Title: Chaetomium thermophilum CTHT_0034780 26S proteasome regulatory subunit 6A

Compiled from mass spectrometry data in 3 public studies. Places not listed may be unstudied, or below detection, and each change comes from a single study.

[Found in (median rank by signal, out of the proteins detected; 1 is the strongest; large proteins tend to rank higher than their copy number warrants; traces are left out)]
- mycelium: #270 of 3700 (1 study)
- cultured cells: #590 of 5000 (1 study)

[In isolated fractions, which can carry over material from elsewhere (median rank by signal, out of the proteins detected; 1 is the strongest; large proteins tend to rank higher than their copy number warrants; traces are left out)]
- cultured cells, high-molecular-weight SEC fractions: #160 of 3000 (1 study)